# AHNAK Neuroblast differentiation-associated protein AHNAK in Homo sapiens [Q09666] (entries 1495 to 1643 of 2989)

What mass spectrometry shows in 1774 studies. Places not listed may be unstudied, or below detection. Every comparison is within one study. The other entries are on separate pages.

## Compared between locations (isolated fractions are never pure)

  Homo sapiens cultured cells | nucleus vs cytoplasm in mock-infected cells | 65x higher (n=4)
  Homo sapiens | cultured fibroblasts vs cultured keratinocytes | 4.4x lower (n=5)
  conditioned medium of human DiFi colorectal cancer cells grown in a 3D hollow-fiber bioreactor | heavy EVs vs small EVs | quantified only in Small EVs (n=4)
  Homo sapiens | embryonic stem cells vs foreskin fibroblasts | 120x lower (n=3)
  laser-capture microdissected formalin-fixed lung tissue from humans | epithelium overlying fibroblastic foci vs IPF alveoli | 2.2x lower (n=11)
  Homo sapiens | fibroblasts vs embryonic stem cells | 15x higher (n=3)
  Homo sapiens | fibroblasts vs iPSCs | 16x higher (n=3)
  Homo sapiens | foreskin fibroblasts vs H9 embryonic stem cells | 8.8x higher (n=3)
  Homo sapiens | foreskin fibroblasts vs HS980 embryonic stem cells | 4.5x higher (n=3)
  Homo sapiens foreskin fibroblasts | nuclear vs cytoplasmic fraction, mock-infected | 1.8x higher (n=3)
  Homo sapiens | tumor cell regions vs cancer-associated fibroblast regions | 1.8x lower (n=3)
  Homo sapiens hCMEC/D3 cells | plasma membrane vs crude membrane in hCMEC/D3 cells | 1.6x higher (n=3)
  Homo sapiens | HCT116 vs HCT15 cells, both with BSA vehicle | 2.6x lower (n=6)
  Homo sapiens HEK293F cells | nuclear fraction vs cytoplasmic fraction | 1.7x higher (n=4)
  Homo sapiens | hepatic stellate cells vs hepatocytes | 6.5x higher (n=3)
  Homo sapiens | HepG2 cells vs PH5CH hepatocytes | 2x lower (n=3)
  Homo sapiens | HLE cells vs PH5CH hepatocytes | 4.1x higher (n=3)
  Homo sapiens | HT-29 cells vs iPSCs | 10x higher (n=3)
  Homo sapiens | Huh-7 Lunet hepatoma cells vs HEK293 cells | 120x higher (n=4)
  Homo sapiens | HUVECs vs iPSCs | 67x higher (n=3)
  Homo sapiens | hiPS cells vs HEK293 cells, both carrying inducible KRAB-dCas9 | 3.4x lower (n=3)
  extracellular vesicles from conditioned medium of human Jurkat cells | 100,000 g pellet vs 10,000 g pellet | 2.2x higher (n=3)
  Homo sapiens | KURAMOCHI vs OVSAHO cells | 1.9x higher (n=6)
  Homo sapiens | KURAMOCHI vs CAOV3 cells | 2.4x higher (n=6)
  sorted cells of the IDH1-mutant astrocytoma-derived line LGG275 after growth factor withdrawal | CD44-negative GLAST-negative oligodendrocyte-like cells vs CD44-positive GLAST-positive astrocyte-like cells | 5.3x lower (n=3)
  Homo sapiens | liver sinusoidal endothelial cells vs hepatocytes | 5x higher (n=3)
  Homo sapiens | low-density vs normal-density neutrophils, both after surgery | 64x higher (n=4)
  Homo sapiens | MCF-7 vs HEK293 cells | 6.5x higher (n=3)
  serum-free conditioned medium of human MRC5 lung fibroblasts | extracellular vesicle fraction vs soluble factor fraction | 3.4x higher (n=5)
  human neural stem cells | nucleus vs whole cell input | 1.8x lower (n=4)
  human neural stem cells | nucleus vs cytosol | 1.8x lower (n=4)
  Homo sapiens | islets vs exocrine tissue, non-pregnant | 1.9x lower (n=6)
  Homo sapiens | stroma vs tumor epithelium | 2.6x higher (n=15)
  Homo sapiens | PC3 vs 22RV1 cells, both vehicle controls in full medium | 2.1x higher (n=2)
  Homo sapiens | regulatory T cells vs conventional CD4+ T cells | 2.4x higher (n=3)
  Homo sapiens | RKO cells vs iPSCs | 5.5x higher (n=3)
  Homo sapiens | skull vs pelvis | 2.7x higher (n=15)
  Homo sapiens | skull vs vertebra | 2.2x higher (n=15)
  Homo sapiens | tumor cell compartment vs stroma compartment, primary tumor | 34x lower (n=12)
  human SW480 colorectal cancer cells | small extracellular vesicles vs cell lysate | 2.4x higher (n=3)
  human SW480 colorectal cancer cells | large extracellular vesicles vs cell lysate | 3.2x higher (n=3)
  human SW480 colorectal cancer cells | small membrane-bound remnants vs cell lysate | 2.9x higher (n=3)
  human SW620 colorectal cancer cells | small extracellular vesicles vs cell lysate | 1.9x higher (n=3)
  human SW620 colorectal cancer cells | large extracellular vesicles vs cell lysate | 1.6x higher (n=3)
  human SW620 colorectal cancer cells | small membrane-bound remnants vs cell lysate | 1.7x lower (n=3)
  Homo sapiens trophectoderm stem cells | extruded nanovesicles vs whole cell lysate | 3.7x lower (n=5)
  Homo sapiens | whole adipose tissue vs stromal vascular fraction | 1.6x higher (n=7)
  laser-microdissected formalin-fixed post-mortem human brain tissue | white matter vs cortex in control brain | 3x higher (n=3)

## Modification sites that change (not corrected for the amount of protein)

  K1268 acetylation (Q09666): human JJN3 multiple myeloma cells | KANSL2 knockout vs wild type | 1.5x higher (n=4)
  K128 ubiquitylation (GlyGly on lysine) (Q09666): left atrial appendage tissue of patients undergoing cardiac valve surgery | atrial fibrillation vs sinus rhythm | 1.5x higher (n=3)
  K134 ubiquitylation (GlyGly on lysine) (Q09666): left atrial appendage tissue of patients undergoing cardiac valve surgery | atrial fibrillation vs sinus rhythm | 1.8x higher (n=3)
  K2578 ubiquitylation (GlyGly on lysine) (Q09666): left atrial appendage tissue of patients undergoing cardiac valve surgery | atrial fibrillation vs sinus rhythm | 1.9x higher (n=3)
  K3036 acetylation (Q09666): human JJN3 multiple myeloma cells | KANSL2 knockout vs wild type | 1.3x higher (n=4)
  K537 acetylation (Q09666): human HAP1 cells | MS-275 (3 µM, 24 h) vs untreated | 1.3x lower (n=3)
  K537 acetylation (Q09666): human JJN3 multiple myeloma cells | KANSL2 knockout vs wild type | 1.4x higher (n=4)
  K5524 ubiquitylation (GlyGly on lysine) (Q09666): left atrial appendage tissue of patients undergoing cardiac valve surgery | atrial fibrillation vs sinus rhythm | 1.5x higher (n=3)
  K5858 acetylation (Q09666): human JJN3 multiple myeloma cells | KANSL2 knockout vs wild type | 1.4x higher (n=4)
  K748 acetylation (Q09666): human HAP1 cells | HDAC3 knockout with catalytically inactive HDAC3 vs wild type | 1.4x lower (n=3)
  S1007 phosphorylation (Q09666): human PANC-1 pancreatic carcinoma cells | vvDD-IL2 vaccinia virus infection vs mock | 1.4x lower (n=4)
  S1010 phosphorylation (Q09666): human BT-474 cells | 10% serum (10 min) vs untreated | 3.4x lower (n=4)
  S1010 phosphorylation (Q09666): human cardiac myocytes (HCM) in culture | 10% serum (10 min) vs untreated | 1.6x lower (n=4)
  S1010 phosphorylation (Q09666): human DLD-1 cells | 10% serum (10 min) vs untreated | 2.1x lower (n=4)
  S1010 phosphorylation (Q09666): human HaCaT cells | 10% serum (10 min) vs untreated | 1.6x lower (n=4)
  S1010 phosphorylation (Q09666): human MIA PaCa-2 cells | 10% serum (10 min) vs untreated | 2.2x lower (n=4)
  S1010 phosphorylation (Q09666): human OVCAR5 ovarian cancer cells | cisplatin for 24 h vs untreated, V5 control cells | 2.2x lower (n=4)
  S1010 phosphorylation (Q09666): human PANC-1 pancreatic carcinoma cells | vvDD-IL2 vaccinia virus infection vs mock | 1.3x lower (n=4)
  S1010 phosphorylation (Q09666): human retinal pigment epithelial cells | USP7 inhibitor (2 h) vs untreated | 1.5x higher (n=3)
  S1010 phosphorylation (Q09666): human retinal pigment epithelial cells | USP7 inhibitor (4 h) vs untreated | 3.1x higher (n=2)
  S1010 phosphorylation (Q09666): human retinal pigment epithelial cells | okadaic acid vs untreated | 1.6x higher (n=3)
  S1042 phosphorylation (Q09666): human HaCaT cells | 10% serum (10 min) vs untreated | 2.3x higher (n=4)
  S1042 phosphorylation (Q09666): mononuclear cells from acute myeloid leukemia patient blood, snap-frozen | overnight delay vs direct processing, both snap-frozen | quantified only in overnight, snap-frozen (n=2)
  S1042 phosphorylation (Q09666): human ML-1 cells | 10% serum (10 min) vs untreated | 1.9x higher (n=4)
  S1042 phosphorylation (Q09666): human PANC-1 pancreatic carcinoma cells | vvDD-IL2 vaccinia virus infection vs mock | 1.8x higher (n=4)
  S1042 phosphorylation (Q09666): human retinal pigment epithelial cells | okadaic acid vs untreated | 8.6x higher (n=3)
  S1042 phosphorylation (Q09666): human RPE1 epithelial cells | DYRK1B-SFB overexpression (doxycycline, 36 h) vs DYRK1B control line | 1.3x higher (n=2)
  S1042 phosphorylation (Q09666): differentiated human SGBS adipocytes at day 12 vs human SGBS preadipocytes | differentiated adipocytes (solvent) vs preadipocytes | 5.2x higher (n=4)
  S106 phosphorylation (Q09666): differentiated human SGBS adipocytes at day 12 vs human SGBS preadipocytes | differentiated adipocytes (solvent) vs preadipocytes | quantified only in solvent (n=4)
  S1068 phosphorylation (Q09666): human DLD-1 cells | 10% serum (10 min) vs untreated | 2.4x higher (n=4)
  S1068 phosphorylation (Q09666): human NCI-H358 lung cancer cells | MRTX1257 (24 h) vs DMSO | 1.6x lower (n=4)
  S1068 phosphorylation (Q09666): human HaCaT cells | 10% serum (10 min) vs untreated | 3x higher (n=4)
  S1068 phosphorylation (Q09666): human HepG2 cells | 10% serum (10 min) vs untreated | 1.7x higher (n=4)
  S1068 phosphorylation (Q09666): mononuclear cells from acute myeloid leukemia patient blood, snap-frozen | overnight delay vs direct processing, both snap-frozen | 6.6x higher (n=2)
  S1068 phosphorylation (Q09666): human ML-1 cells | 10% serum (10 min) vs untreated | 3x higher (n=4)
  S1068 phosphorylation (Q09666): human OVCAR5 ovarian cancer cells | cisplatin for 24 h vs untreated, V5 control cells | 4.2x lower (n=4)
  S1068 phosphorylation (Q09666): human OVCAR5 ovarian cancer cells | cisplatin for 24 h vs untreated, V5-CT45 cells | 5.6x lower (n=4)
  S1068 phosphorylation (Q09666): human retinal pigment epithelial cells | USP7 inhibitor (2 h) vs untreated | 1.6x higher (n=3)
  S1068 phosphorylation (Q09666): human retinal pigment epithelial cells | USP7 inhibitor (4 h) vs untreated | 1.6x higher (n=2)
  S1068 phosphorylation (Q09666): human retinal pigment epithelial cells | okadaic acid vs untreated | 6.9x higher (n=3)
  S1068 phosphorylation (Q09666): human RPE1 epithelial cells | DYRK1B-SFB overexpression (doxycycline, 36 h) vs DYRK1B control line | 1.5x higher (n=2)
  S1068 phosphorylation (Q09666): human skin-derived mast cells cultured from skin | SCF (8 min) vs untreated | 3.1x higher (n=3)
  S1068 phosphorylation (Q09666): human skin-derived mast cells cultured from skin | SCF (30 min) vs untreated | 4.5x higher (n=3)
  S1068 phosphorylation (Q09666): human skin-derived mast cells cultured from foreskin tissue | SCF (8 min) vs untreated | 3.1x higher (n=3)
  S1068 phosphorylation (Q09666): human skin-derived mast cells cultured from foreskin tissue | SCF (30 min) vs untreated | 4.5x higher (n=3)
  S1068 phosphorylation (Q09666): human SW-480 colorectal adenocarcinoma cells | LB-100 (4 µM, 12 h) vs untreated | 4x higher (n=4)
  S110 phosphorylation (Q09666): human retinal pigment epithelial cells | okadaic acid vs untreated | 1.5x higher (n=3)
  S1123 phosphorylation (Q09666): human BT-474 cells | 10% serum (10 min) vs untreated | 2.6x lower (n=4)
  S1123 phosphorylation (Q09666): human HaCaT cells | 10% serum (10 min) vs untreated | 2.4x higher (n=4)
  S1123 phosphorylation (Q09666): human PANC-1 pancreatic carcinoma cells | vvDD-IL2 vaccinia virus infection vs mock | 1.3x lower (n=4)
  S1123 phosphorylation (Q09666): human retinal pigment epithelial cells | okadaic acid vs untreated | 4.4x higher (n=3)
  S1138 phosphorylation (Q09666): human cardiac myocytes (HCM) in culture | 10% serum (10 min) vs untreated | 2.4x lower (n=4)
  S1138 phosphorylation (Q09666): left ventricle myocardium of adult humans | advanced heart failure vs non-failing control | 1.5x lower (n=8)
  S1138 phosphorylation (Q09666): human ML-1 cells | 10% serum (10 min) vs untreated | 2.5x lower (n=4)
  S115 phosphorylation (Q09666): human MCF-7 breast cancer cells | FGF4 (1 h) vs untreated | 3.2x higher (n=3)
  S115 phosphorylation (Q09666): human OVCAR5 ovarian cancer cells | cisplatin for 24 h vs untreated, V5 control cells | 1.5x lower (n=4)
  S115 phosphorylation (Q09666): human OVCAR5 ovarian cancer cells | cisplatin for 24 h vs untreated, V5-CT45 cells | 1.5x lower (n=4)
  S115 phosphorylation (Q09666): human retinal pigment epithelial cells | USP7 inhibitor (4 h) vs untreated | 1.3x lower (n=2)
  S115 phosphorylation (Q09666): differentiated human SGBS adipocytes at day 12 | 2 µM rosiglitazone vs solvent control | 5.1x lower (n=4)
  S115 phosphorylation (Q09666): differentiated human SGBS adipocytes at day 12 vs human SGBS preadipocytes | differentiated adipocytes (solvent) vs preadipocytes | 26x higher (n=4)
  S1170 phosphorylation (Q09666): human DLD-1 cells | 10% serum (10 min) vs untreated | 3.2x higher (n=4)
  S1170 phosphorylation (Q09666): human PANC-1 pancreatic carcinoma cells | vvDD-IL2 vaccinia virus infection vs mock | 1.5x higher (n=4)
  S1170 phosphorylation (Q09666): human retinal pigment epithelial cells | okadaic acid vs untreated | 5.7x higher (n=3)
  S1196 phosphorylation (Q09666): human BT-474 cells | 10% serum (10 min) vs untreated | 1.9x lower (n=4)
  S1196 phosphorylation (Q09666): human ML-1 cells | 10% serum (10 min) vs untreated | 2.2x higher (n=4)
  S1298 phosphorylation (Q09666): human HaCaT cells | 10% serum (10 min) vs untreated | 2.2x higher (n=4)
  S1298 phosphorylation (Q09666): human retinal pigment epithelial cells | okadaic acid vs untreated | 14x higher (n=3)
  S1298 phosphorylation (Q09666): human RPE1 epithelial cells | DYRK1B-SFB overexpression (doxycycline, 36 h) vs DYRK1B control line | 1.4x higher (n=2)
  S1298 phosphorylation (Q09666): CMAS knockout THP-1 macrophages stimulated with LPS | lipid-tethered Siglec-9 glycopolypeptide vs vehicle, both with LPS for 5 min | 1.9x higher (n=3)
  S1324 phosphorylation (Q09666): human BT-474 cells | 10% serum (10 min) vs untreated | 2.2x lower (n=4)
  S1324 phosphorylation (Q09666): human HaCaT cells | 10% serum (10 min) vs untreated | 2.1x higher (n=4)
  S1324 phosphorylation (Q09666): human ML-1 cells | 10% serum (10 min) vs untreated | 3.2x higher (n=4)
  S1324 phosphorylation (Q09666): human PANC-1 pancreatic carcinoma cells | vvDD-IL2 vaccinia virus infection vs mock | 1.5x lower (n=4)
  S1344 phosphorylation (Q09666): human retinal pigment epithelial cells | okadaic acid vs untreated | 3.5x higher (n=3)
  S135 phosphorylation (Q09666): human 5637 bladder cancer cells | hypoxia and glucose deprivation vs normoxia and glucose-replete | 5.2x lower (n=3)
  S135 phosphorylation (Q09666): human A549-ACE2 cells | SARS-CoV-2 infection (24 h) vs mock | 3.4x higher (n=3)
  S135 phosphorylation (Q09666): human ACHN kidney cancer cells with RICTOR shRNA vs human ACHN kidney cancer cells with scrambled shRNA | RICTOR shRNA vs scrambled shRNA, both not irradiated | 3.3x lower (n=4)
  S135 phosphorylation (Q09666): human ACHN kidney cancer cells with RICTOR shRNA vs human ACHN kidney cancer cells with scrambled shRNA | RICTOR shRNA vs scrambled shRNA, both after ionizing irradiation | 2.3x lower (n=4)
  S135 phosphorylation (Q09666): human ACHN kidney cancer cells with scrambled shRNA | 24 h after ionizing irradiation vs not irradiated, scrambled shRNA | 3.2x lower (n=4)
  S135 phosphorylation (Q09666): human BL-2 Burkitt lymphoma cells | 30 min anti-IgM stimulation vs unstimulated, both with DMSO solvent | 2.1x higher (n=2)
  S135 phosphorylation (Q09666): human BT-474 cells | 10% serum (10 min) vs untreated | 3.4x higher (n=4)
  S135 phosphorylation (Q09666): human cardiac myocytes (HCM) in culture | 10% serum (10 min) vs untreated | 1.7x higher (n=4)
  S135 phosphorylation (Q09666): human coronary artery endothelial cells in culture | VEGFA (5 min) vs untreated | 6.7x higher (n=4)
  S135 phosphorylation (Q09666): human coronary artery endothelial cells in culture | VEGFA (15 min) vs untreated | 10x higher (n=4)
  S135 phosphorylation (Q09666): human DLD-1 cells | 10% serum (10 min) vs untreated | 3.7x higher (n=4)
  S135 phosphorylation (Q09666): human NCI-H358 lung cancer cells | MRTX1257 (24 h) vs DMSO | 5.4x lower (n=4)
  S135 phosphorylation (Q09666): human NCI-H358 lung cancer cells | MRTX1257 (72 h) vs DMSO | 1.7x lower (n=4)
  S135 phosphorylation (Q09666): human HaCaT cells | 10% serum (10 min) vs untreated | 5.1x higher (n=4)
  S135 phosphorylation (Q09666): human HCT116 cells | Salmonella infection (30 min) vs uninfected | 1.7x lower (n=3)
  S135 phosphorylation (Q09666): human HCT116 cells | Salmonella infection for 2 h vs 30 min | 1.5x higher (n=3)
  S135 phosphorylation (Q09666): human HepG2 cells | 10% serum (10 min) vs untreated | 2.3x higher (n=4)
  S135 phosphorylation (Q09666): human foreskin fibroblast HFF-1 cells | monkeypox virus infection (12 h) vs mock | 6.9x higher (n=5)
  S135 phosphorylation (Q09666): human foreskin fibroblast HFF-1 cells | monkeypox virus infection (24 h) vs mock | 7.6x higher (n=5)
  S135 phosphorylation (Q09666): human HMEC-1 microvascular endothelial cells | cardiac progenitor cell EVs (30 min) vs PBS | 1.8x higher (n=3)
  S135 phosphorylation (Q09666): human HMEC-1 microvascular endothelial cells | calcium ionophore-derived EVs (30 min) vs PBS | 2.3x higher (n=3)
  S135 phosphorylation (Q09666): mononuclear cells from acute myeloid leukemia patient blood, snap-frozen | overnight delay vs direct processing, both snap-frozen | 11x lower (n=2)
  S135 phosphorylation (Q09666): human MCF7 breast cancer cells | tamoxifen-resistant (TAMR) vs parental, both serum-starved and unstimulated | 5.3x lower (n=3)
  S135 phosphorylation (Q09666): human MCF7 breast cancer cells | EGF 5 nM (10 min) vs unstimulated in parental cells | 26x higher (n=3)
  S135 phosphorylation (Q09666): human MCF7 breast cancer cells | EGF 5 nM (10 min) vs unstimulated in LTED cells | 9.4x higher (n=3)
  S135 phosphorylation (Q09666): human MCF7 breast cancer cells | EGF 5 nM (10 min) vs unstimulated in TAMR cells | 26x higher (n=3)
  S135 phosphorylation (Q09666): human MDA-MB-231 breast cancer cells | 500 nM HSND80 (4 h) vs DMSO | 3.5x lower (n=4)